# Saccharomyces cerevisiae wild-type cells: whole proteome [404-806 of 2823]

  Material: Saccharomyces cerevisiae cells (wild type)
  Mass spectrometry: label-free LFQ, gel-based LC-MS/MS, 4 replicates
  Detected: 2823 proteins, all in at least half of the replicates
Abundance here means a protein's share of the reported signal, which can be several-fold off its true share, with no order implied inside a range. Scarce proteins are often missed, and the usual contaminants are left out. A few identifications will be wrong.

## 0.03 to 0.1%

| gene | name |
| --- | --- |
| ADE16 | Bifunctional purine biosynthesis protein ADE16 |
| ADE4 | Amidophosphoribosyltransferase |
| ARP3 | Actin-related protein 3 |
| ARX1 | Probable metalloprotease ARX1 |
| BAT2 | Branched-chain-amino-acid aminotransferase, cytosolic |
| BMH2 | Protein BMH2 |
| CAR1 | Arginase |
| COR1 | Cytochrome b-c1 complex subunit 1, mitochondrial |
| CPR3 | Peptidyl-prolyl cis-trans isomerase C, mitochondrial |
| DPM1 | Dolichol-phosphate mannosyltransferase |
| EDE1 | EH domain-containing and endocytosis protein 1 |
| ERB1 | Ribosome biogenesis protein ERB1 |
| FKS1 | 1,3-beta-glucan synthase component FKS1 |
| FUN12 | Eukaryotic translation initiation factor 5B |
| GCV2 | Glycine dehydrogenase (decarboxylating), mitochondrial |
| GDI1 | Rab GDP-dissociation inhibitor |
| GLK1 | Glucokinase-1 |
| HNT1 | Adenosine 5'-monophosphoramidase HNT1 |
| HSP26 | Heat shock protein 26 |
| IDH1 | Isocitrate dehydrogenase [NAD] subunit 1, mitochondrial |
| IDH2 | Isocitrate dehydrogenase [NAD] subunit 2, mitochondrial |
| LEU4 | 2-isopropylmalate synthase |
| LIA1 | Deoxyhypusine hydroxylase |
| LSC1 | Succinate--CoA ligase [ADP-forming] subunit alpha, mitochondrial |
| LYS2 | L-2-aminoadipate reductase |
| MCX1 | ATP-dependent clpX-like chaperone, mitochondrial |
| MTD1 | Methylenetetrahydrofolate dehydrogenase [NAD(+)] |
| NOP58 | Nucleolar protein 58 |
| PDB1 | Pyruvate dehydrogenase E1 component subunit beta, mitochondrial |
| PNC1 | Nicotinamidase |
| RKI1 | Ribose-5-phosphate isomerase |
| RPN5 | 26S proteasome regulatory subunit RPN5 |
| RPN6 | 26S proteasome regulatory subunit RPN6 |
| RPP1B | Large ribosomal subunit protein P1B |
| RPS0A | Small ribosomal subunit protein uS2A |
| RPT4 | 26S proteasome subunit RPT4 |
| RPT5 | 26S proteasome regulatory subunit 6A |
| SAM4 | Homocysteine S-methyltransferase 2 |
| SBP1 | Single-stranded nucleic acid-binding protein |
| SCL1 | Proteasome subunit alpha type-1 |
| SEC23 | Protein transport protein SEC23 |
| SEC24 | Protein transport protein SEC24 |
| SEC26 | Coatomer subunit beta |
| SEC27 | Coatomer subunit beta' |
| SPT16 | FACT complex subunit SPT16 |
| SPT6 | Transcription elongation factor SPT6 |
| SRO9 | RNA-binding protein SRO9 |
| SSB1 | Ribosome-associated molecular chaperone SSB1 |
| SUP35 | Eukaryotic peptide chain release factor GTP-binding subunit |
| THR1 | Homoserine kinase |
| TIF34 | Eukaryotic translation initiation factor 3 subunit I |
| TPS2 | Trehalose-phosphatase |
| TRP2 | Anthranilate synthase component 1 |
| TRP3 | Multifunctional tryptophan biosynthesis protein |
| VMA5 | V-type proton ATPase subunit C |
| YER156C | MYG1 protein YER156C |
| YGR054W | Eukaryotic translation initiation factor 2A |
| YMR315W | Uncharacterized protein YMR315W |
| YPR1 | Aldehyde reductase YPR1 |
| YPT1 | GTP-binding protein YPT1 |

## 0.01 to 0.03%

| gene name | description |
| --- | --- |
| AAH1 | Adenine deaminase |
| AAP1 | Alanine/arginine aminopeptidase |
| ABP140 | tRNA(Thr) (cytosine(32)-N(3))-methyltransferase |
| ACH1 | Acetyl-CoA hydrolase |
| ACO2 | Homocitrate dehydratase, mitochondrial |
| ADE8 | Phosphoribosylglycinamide formyltransferase |
| AHA1 | Hsp90 co-chaperone AHA1 |
| AIM45 | Probable electron transfer flavoprotein subunit alpha, mitochondrial |
| AIM9 | Altered inheritance of mitochondria protein 9, mitochondrial |
| AIP1 | Actin-interacting protein 1 |
| ALO1 | D-arabinono-1,4-lactone oxidase |
| ALT1 | Alanine aminotransferase, mitochondrial |
| AMD1 | AMP deaminase |
| APE1 | Vacuolar aminopeptidase 1 |
| APE4 | Aspartyl aminopeptidase 4 |
| ARA1 | D-arabinose dehydrogenase [NAD(P)+] heavy chain |
| ARC35 | Actin-related protein 2/3 complex subunit 2 |
| ARF2 | ADP-ribosylation factor 2 |
| ARG1 | Argininosuccinate synthase |
| ARG7 | Arginine biosynthesis bifunctional protein ArgJ, mitochondrial |
| ARI1 | NADPH-dependent aldehyde reductase ARI1 |
| ARO7 | Chorismate mutase |
| ARP2 | Actin-related protein 2 |
| ASP1 | L-asparaginase 1 |
| ATP3 | ATP synthase subunit gamma, mitochondrial |
| ATP4 | ATP synthase subunit 4, mitochondrial |
| ATP5 | ATP synthase subunit 5, mitochondrial |
| BCY1 | cAMP-dependent protein kinase regulatory subunit |
| BDH1 | (R,R)-butanediol dehydrogenase |
| BNA3 | Probable kynurenine--oxoglutarate transaminase BNA3 |
| BNA6 | Nicotinate-nucleotide pyrophosphorylase [carboxylating] |
| BRX1 | Ribosome biogenesis protein BRX1 |
| CAJ1 | Protein CAJ1 |
| CBF5 | H/ACA ribonucleoprotein complex subunit CBF5 |
| CBR1 | NADH-cytochrome b5 reductase 1 |
| CCP1 | Cytochrome c peroxidase, mitochondrial |
| CCS1 | Superoxide dismutase 1 copper chaperone |
| CDC12 | Cell division control protein 12 |
| CDC3 | Cell division control protein 3 |
| CDC37 | Hsp90 co-chaperone Cdc37 |
| CHA1 | Catabolic L-serine/threonine dehydratase |
| CIC1 | Proteasome-interacting protein CIC1 |
| CIR1 | Probable electron transfer flavoprotein subunit beta |
| CKA2 | Casein kinase II subunit alpha' |
| CMD1 | Calmodulin |
| CPS1 | Carboxypeptidase S |
| CRN1 | Coronin-like protein |
| CUB1 | Cu(2+) suppressing and bleomycin sensitive protein 1 |
| CWH41 | Mannosyl-oligosaccharide glucosidase |
| DBP5 | ATP-dependent RNA helicase DBP5 |
| DCS1 | m7GpppX diphosphatase |
| DEF1 | RNA polymerase II degradation factor 1 |
| DHH1 | ATP-dependent RNA helicase DHH1 |
| DLD2 | D-2-hydroxyglutarate--pyruvate transhydrogenase DLD2 |
| DNM1 | Dynamin-related protein DNM1 |
| DUR1,2 | Urea amidolyase |
| DUT1 | Deoxyuridine 5'-triphosphate nucleotidohydrolase |
| ECM33 | Cell wall protein ECM33 |
| EFM5 | Protein-lysine N-methyltransferase EFM5 |
| ELO3 | Fatty acid elongase 3 |
| ERG1 | Squalene epoxidase ERG1 |
| ERG26 | Sterol-4-alpha-carboxylate 3-dehydrogenase ERG26, decarboxylating |
| ERG27 | 3-keto-steroid reductase ERG27 |
| ERG4 | Delta(24(24(1)))-sterol reductase ERG4 |
| ERG5 | C-22 sterol desaturase ERG5 |
| ERG8 | Phosphomevalonate kinase |
| ERG9 | Squalene synthase ERG9 |
| ERP1 | Protein ERP1 |
| ERV46 | ER-derived vesicles protein ERV46 |
| ETR1 | Enoyl-[acyl-carrier-protein] reductase, mitochondrial |
| ETT1 | Enhancer of translation termination 1 |
| FCY1 | Cytosine deaminase |
| FMP41 | Oxaloacetate tautomerase FMP41, mitochondrial |
| FOL2 | GTP cyclohydrolase 1 |
| FPR4 | FK506-binding protein 4 |
| FSH1 | Family of serine hydrolases 1 |
| GAR1 | H/ACA ribonucleoprotein complex subunit GAR1 |
| GCS1 | ADP-ribosylation factor GTPase-activating protein GCS1 |
| GCV1 | Aminomethyltransferase, mitochondrial |
| GDA1 | Guanosine-diphosphatase |
| GFA1 | Glutamine--fructose-6-phosphate aminotransferase [isomerizing] |
| GGA2 | ADP-ribosylation factor-binding protein GGA2 |
| GIM5 | Prefoldin subunit 5 |
| GLO2 | Hydroxyacylglutathione hydrolase, cytoplasmic isozyme |
| GLO3 | ADP-ribosylation factor GTPase-activating protein GLO3 |
| GPD2 | Glycerol-3-phosphate dehydrogenase [NAD(+)] 2, mitochondrial |
| GRX2 | Glutaredoxin-2 |
| GSF2 | Glucose-signaling factor 2 |
| GSH2 | Glutathione synthetase GSH2 |
| HAS1 | ATP-dependent RNA helicase HAS1 |
| HCH1 | Hsp90 co-chaperone HCH1 |
| HCR1 | Eukaryotic translation initiation factor 3 subunit J |
| HEM1 | 5-aminolevulinate synthase, mitochondrial |
| HEM15 | Ferrochelatase, mitochondrial |
| HEM2 | Delta-aminolevulinic acid dehydratase |
| HEM3 | Porphobilinogen deaminase |
| HHT1 | Histone H3 |
| HIS5 | Histidinol-phosphate aminotransferase |
| HMF1 | Protein HMF1 |
| HMO1 | High mobility group protein 1 |
| HMT1 | Protein arginine N-methyltransferase 1 |
| HOM3 | Aspartokinase |
| HPT1 | Hypoxanthine-guanine phosphoribosyltransferase |
| HRP1 | Nuclear polyadenylated RNA-binding protein 4 |
| HSP78 | Heat shock protein 78, mitochondrial |
| HYR1 | Glutathione peroxidase-like peroxiredoxin HYR1 |
| IDI1 | Isopentenyl-diphosphate delta-isomerase |
| IKI3 | Elongator complex protein 1 |
| ILV1 | Threonine dehydratase, mitochondrial |
| ILV6 | Acetolactate synthase small subunit, mitochondrial |
| IMD4 | Inosine-5'-monophosphate dehydrogenase 4 |
| KAP95 | Importin subunit beta-1 |
| KGD2 | Dihydrolipoyllysine-residue succinyltransferase component of 2-oxoglutarate dehydrogenase complex, mitochondrial |
| KRE2 | Glycolipid 2-alpha-mannosyltransferase |
| KTR1 | Alpha-1,2 mannosyltransferase KTR1 |
| LAP2 | Leucine aminopeptidase 2 |
| LAP3 | Cysteine proteinase 1, mitochondrial |
| LEU9 | 2-isopropylmalate synthase 2, mitochondrial |
| LSC2 | Succinate--CoA ligase [ADP-forming] subunit beta, mitochondrial |
| LSG1 | Large subunit GTPase 1 |
| LYS1 | Saccharopine dehydrogenase [NAD(+), L-lysine-forming] |
| LYS12 | Homoisocitrate dehydrogenase, mitochondrial |
| LYS4 | Homoaconitase, mitochondrial |
| MAP2 | Methionine aminopeptidase 2 |
| MCA1 | Metacaspase-1 |
| MCK1 | Protein kinase MCK1 |
| MCR1 | NADH-cytochrome b5 reductase 2 |
| MDH3 | Malate dehydrogenase, peroxisomal |
| MDJ1 | DnaJ homolog 1, mitochondrial |
| MDY2 | Ubiquitin-like protein MDY2 |
| MET22 | 3'(2'),5'-bisphosphate nucleotidase |
| MET5 | Sulfite reductase [NADPH] subunit beta |
| MET7 | Folylpolyglutamate synthase |
| MEU1 | S-methyl-5'-thioadenosine phosphorylase |
| MGE1 | GrpE protein homolog, mitochondrial |
| MLC1 | Myosin light chain 1 |
| MLP1 | Protein MLP1 |
| MNN1 | Alpha-1,3-mannosyltransferase MNN1 |
| MNN2 | Alpha-1,2-mannosyltransferase MNN2 |
| MNN9 | Mannan polymerase complexes subunit MNN9 |
| MRH1 | Protein MRH1 |
| MRI1 | Methylthioribose-1-phosphate isomerase |
| MRT4 | Ribosome assembly factor MRT4 |
| MSC1 | Meiotic sister chromatid recombination protein 1 |
| MSC7 | Putative aldehyde dehydrogenase-like protein YHR039C |
| MTC1 | Maintenance of telomere capping protein 1 |
| MTR4 | ATP-dependent RNA helicase DOB1 |
| MXR1 | Peptide methionine sulfoxide reductase |
| MYO2 | Myosin-2 |
| MYO5 | Myosin-5 |
| NAP1 | Nucleosome assembly protein |
| NCP1 | NADPH--cytochrome P450 reductase |
| NDE1 | External NADH-ubiquinone oxidoreductase 1, mitochondrial |
| NIF3 | NGG1-interacting factor 3 |
| NIT3 | Omega-amidase NIT3 |
| NMD3 | 60S ribosomal export protein NMD3 |
| NMT1 | Glycylpeptide N-tetradecanoyltransferase |
| NOC2 | Nucleolar complex protein 2 |
| NOG2 | Nucleolar GTP-binding protein 2 |
| NOP13 | Nucleolar protein 13 |
| NOP2 | 25S rRNA (cytosine(2870)-C(5))-methyltransferase |
| NOP7 | Pescadillo homolog |
| NPL3 | Serine/arginine (SR)-type shuttling mRNA binding protein NPL3 |
| NSR1 | Nuclear localization sequence-binding protein |
| NUG1 | Nuclear GTP-binding protein NUG1 |
| NUP159 | Nucleoporin NUP159 |
| OLE1 | Acyl-CoA desaturase 1 |
| OXP1 | 5-oxoprolinase |
| PAN5 | 2-dehydropantoate 2-reductase |
| PAN6 | Pantoate--beta-alanine ligase |
| PCM1 | Phosphoacetylglucosamine mutase |
| PCS60 | Oxalate--CoA ligase |
| PDR16 | Phosphatidylinositol transfer protein PDR16 |
| PDR5 | Pleiotropic ABC efflux transporter of multiple drugs |
| PDX3 | Pyridoxamine 5'-phosphate oxidase |
| PEP1 | Vacuolar protein sorting/targeting protein VPS10 |
| PEX25 | Peroxisomal membrane protein PEX25 |
| PGA3 | Plasma membrane-associated coenzyme Q6 reductase PGA3 |
| PGM1 | Phosphoglucomutase 1 |
| PHB2 | Prohibitin-2 |
| PHO12/PHO11 | Acid phosphatase PHO12 |
| PHO13 | 4-nitrophenylphosphatase |
| PHO3 | Constitutive acid phosphatase |
| PHO84 | Inorganic phosphate transporter PHO84 |
| PIM1 | Lon protease homolog, mitochondrial |
| PMR1 | Calcium-transporting ATPase 1 |
| PMT2 | Dolichyl-phosphate-mannose--protein mannosyltransferase 2 |
| POB3 | FACT complex subunit POB3 |
| POL5 | rDNA transcriptional regulator POL5 |
| PPT1 | Serine/threonine-protein phosphatase T |
| PRB1 | Cerevisin |
| PRC1 | Carboxypeptidase Y |
| PRD1 | Saccharolysin |
| PRE1 | Proteasome subunit beta type-4 |
| PRE10 | Probable proteasome subunit alpha type-7 |
| PRE2 | Proteasome subunit beta type-5 |
| PRE3 | Proteasome subunit beta type-1 |
| PRE5 | Proteasome subunit alpha type-6 |
| PRE6 | Proteasome subunit alpha type-4 |
| PRE7 | Proteasome subunit beta type-6 |
| PRE8 | Proteasome subunit alpha type-2 |
| PRE9 | Proteasome subunit alpha type-3 |
| PRP43 | Pre-mRNA-splicing factor ATP-dependent RNA helicase PRP43 |
| PRS1 | Ribose-phosphate pyrophosphokinase 1 |
| PRS3 | Ribose-phosphate pyrophosphokinase 3 |
| PRS4 | Ribose-phosphate pyrophosphokinase 4 |
| PRS5 | Ribose-phosphate pyrophosphokinase 5 |
| PSE1 | Importin subunit beta-3 |
| PST2 | Protoplast secreted protein 2 |
| PUB1 | Nuclear and cytoplasmic polyadenylated RNA-binding protein PUB1 |
| PUF6 | Pumilio homology domain family member 6 |
| PUP2 | Proteasome subunit alpha type-5 |
| PUS1 | tRNA pseudouridine synthase 1 |
| PUS7 | Multisubstrate pseudouridine synthase 7 |
| PWP1 | Periodic tryptophan protein 1 |
| PYC1 | Pyruvate carboxylase 1 |
| QNS1 | Glutamine-dependent NAD(+) synthetase |
| RBG1 | Ribosome-interacting GTPase 1 |
| REE1 | Regulation of enolase protein 1 |
| RET2 | Coatomer subunit delta |
| RET3 | Coatomer subunit zeta |
| RFA1 | Replication factor A protein 1 |
| RHO1 | GTP-binding protein RHO1 |
| RIC1 | Guanine nucleotide exchange factor subunit RIC1 |
| RIM1 | Single-stranded DNA-binding protein RIM1, mitochondrial |
| RLP7 | Ribosome biogenesis protein RLP7 |
| RPA43 | DNA-directed RNA polymerase I subunit RPA43 |
| RPB2 | DNA-directed RNA polymerase II subunit RPB2 |
| RPB5 | DNA-directed RNA polymerases I, II, and III subunit RPABC1 |
| RPC10 | DNA-directed RNA polymerases I, II, and III subunit RPABC4 |
| RPE1 | Ribulose-phosphate 3-epimerase |
| RPF2 | Ribosome biogenesis protein RPF2 |
| RPL36A | Large ribosomal subunit protein eL36A |
| RPL37B | Large ribosomal subunit protein eL37B |
| RPL9A | Large ribosomal subunit protein uL6A |
| RPN11 | Ubiquitin carboxyl-terminal hydrolase RPN11 |
| RPN12 | 26S proteasome regulatory subunit RPN12 |
| RPN3 | 26S proteasome regulatory subunit RPN3 |
| RPN7 | 26S proteasome regulatory subunit RPN7 |
| RPN8 | 26S proteasome regulatory subunit RPN8 |
| RPN9 | 26S proteasome regulatory subunit RPN9 |
| RPO26 | DNA-directed RNA polymerases I, II, and III subunit RPABC2 |
| RPO31 | DNA-directed RNA polymerase III subunit RPC1 |
| RPS26B | Small ribosomal subunit protein eS26B |
| RPT1 | 26S proteasome regulatory subunit 7 homolog |
| RPT6 | 26S proteasome regulatory subunit 8 homolog |
| RRP12 | Ribosomal RNA-processing protein 12 |
| RVB1 | RuvB-like protein 1 |
| RVB2 | RuvB-like protein 2 |
| RVS161 | Reduced viability upon starvation protein 161 |
| RVS167 | Reduced viability upon starvation protein 167 |
| SAC1 | Phosphatidylinositol-3-phosphatase SAC1 |
| SAM2 | S-adenosylmethionine synthase 2 |
| SAR1 | Small COPII coat GTPase SAR1 |
| SBA1 | Co-chaperone protein SBA1 |
| SCS2 | Vesicle-associated membrane protein-associated protein SCS2 |
| SEC13 | Protein transport protein SEC13 |
| SEC18 | Vesicular-fusion protein SEC18 |
| SEC4 | Ras-related protein SEC4 |
| SEC61 | Protein transport protein SEC61 |
| SEC63 | Protein translocation protein SEC63 |
| SEC7 | ADP-ribosylation factor guanine nucleotide-exchange factor SEC7 |
| SER2 | Phosphoserine phosphatase |
| SER33 | D-3-phosphoglycerate dehydrogenase 2 |
| SET2 | Histone-lysine N-methyltransferase, H3 lysine-36 specific |
| SEY1 | Protein SEY1 |
| SFA1 | S-(hydroxymethyl)glutathione dehydrogenase |
| SFH5 | Phosphatidylinositol transfer protein SFH5 |
| SFM1 | Protein arginine N-methyltransferase SFM1 |
| SHE10 | Outer spore wall assembly protein SHE10 |
| SHP1 | UBX domain-containing protein 1 |
| SKI3 | Superkiller protein 3 |
| SOL3 | 6-phosphogluconolactonase 3 |
| SPT5 | Transcription elongation factor SPT5 |
| SRM1 | Guanine nucleotide exchange factor SRM1 |
| SRP1 | Importin subunit alpha |
| SSO2 | Protein SSO2 |
| SSS1 | Protein transport protein SSS1 |
| STE23 | A-factor-processing enzyme |
| STE24 | CAAX prenyl protease 1 |
| STO1 | Nuclear cap-binding protein complex subunit 1 |
| SUI1 | Eukaryotic translation initiation factor eIF-1 |
| SUI3 | Eukaryotic translation initiation factor 2 subunit beta |
| SVF1 | Ceramide-binding protein SVF1 |
| SXM1 | Importin beta SMX1 |
| TCB3 | Tricalbin-3 |
| THO1 | Protein THO1 |
| TIF11 | Eukaryotic translation initiation factor 1A |
| TIF35 | Eukaryotic translation initiation factor 3 subunit G |
| TIM44 | Mitochondrial import inner membrane translocase subunit TIM44 |
| TIM50 | Mitochondrial import inner membrane translocase subunit TIM50 |
| TMA108 | Protein TMA108 |
| TMA46 | Translation machinery-associated protein 46 |
| TOM1 | E3 ubiquitin-protein ligase TOM1 |
| TOM40 | Mitochondrial import receptor subunit TOM40 |
| TPA1 | Prolyl 3,4-dihydroxylase TPA1 |
| TPD3 | Protein phosphatase PP2A regulatory subunit A |
| TPM1 | Tropomyosin-1 |
| TPS1 | Alpha,alpha-trehalose-phosphate synthase [UDP-forming] 56 kDa subunit |
| TPS3 | Trehalose synthase complex regulatory subunit TPS3 |
| TRM1 | tRNA (guanine(26)-N(2))-dimethyltransferase, mitochondrial |
| TRM3 | tRNA (guanosine(18)-2'-O)-methyltransferase |
| TRM8 | tRNA (guanine-N(7)-)-methyltransferase |
| TRM82 | tRNA (guanine-N(7)-)-methyltransferase non-catalytic subunit TRM82 |
| TSL1 | Trehalose synthase complex regulatory subunit TSL1 |
| TUF1 | Elongation factor Tu, mitochondrial |
| TUM1 | Thiosulfate sulfurtransferase TUM1 |
| TUP1 | General transcriptional corepressor TUP1 |
| TY1B-ER1/TY1B-A | Transposon Ty1-ER1 Gag-Pol polyprotein |
| UBC1 | Ubiquitin-conjugating enzyme E2 1 |
| UBC9 | SUMO-conjugating enzyme UBC9 |
| UBI4 | Polyubiquitin |
| UBP3 | Ubiquitin carboxyl-terminal hydrolase 3 |
| UBP6 | Ubiquitin carboxyl-terminal hydrolase 6 |
| UGA1 | 4-aminobutyrate aminotransferase |
| URA6 | Uridylate kinase |
| URA8 | CTP synthase 2 |
| UTP22 | U3 small nucleolar RNA-associated protein 22 |
| VAC8 | Vacuolar protein 8 |
| VIP1 | Inositol hexakisphosphate and diphosphoinositol-pentakisphosphate kinase |
| VMA10 | V-type proton ATPase subunit G |
| VMA8 | V-type proton ATPase subunit D |
| VPH1 | V-type proton ATPase subunit a, vacuolar isoform |
| YBL036C | Pyridoxal phosphate homeostasis protein |
| YBT1 | ATP-dependent bile acid permease |
| YIP3 | Prenylated Rab acceptor 1 |
| YJL055W | LOG family protein YJL055W |
| YJL068C | S-formylglutathione hydrolase |
| YKL033W-A | Probable pseudouridine-5'-phosphatase YKL033W-A |
| YMR027W | Damage-control phosphatase YMR027W |
| YNK1 | Nucleoside diphosphate kinase |
| YNL134C | Uncharacterized protein YNL134C |
| YNR021W | UPF0674 endoplasmic reticulum membrane protein YNR021W |
| YOL057W | Probable dipeptidyl peptidase 3 |
| YOL098C | Uncharacterized protein YOL098C |
| YPL225W | Protein PBDC1 homolog |
| YPR148C | Uncharacterized protein YPR148C |
| YPT31 | GTP-binding protein YPT31/YPT8 |
| YPT52 | GTP-binding protein YPT52 |
| YPT7 | Ypt/Rab-type GTPase YPT7 |
| YTM1 | Ribosome biogenesis protein YTM1 |
| ZEO1 | Protein ZEO1 |
| ZPR1 | Zinc finger chaperone ZPR1 |